Title: Seipin (Seipin) in Drosophila melanogaster [Q9V3X4]

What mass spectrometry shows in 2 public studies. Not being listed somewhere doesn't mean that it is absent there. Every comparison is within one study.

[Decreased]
Fl(2)d knockdown vs lacZ control knockdown, in Drosophila S2R+ cells: 4× (n=4)

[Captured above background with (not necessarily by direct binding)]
cytosolic V5-TurboID vs lacZ without TurboID, in NeutrAvidin pull-downs of biotinylated proteins from fat body of Drosophila melanogaster larvae 6 h after wing imaginal disc ablation: quantified only in cytosolic V5-TurboID (n=3)
Golgi Mgat2-TurboID vs lacZ without TurboID, in NeutrAvidin pull-downs of biotinylated proteins from fat body of Drosophila melanogaster larvae 0 h after wing imaginal disc ablation: quantified only in Golgi Mgat2-TurboID (n=3)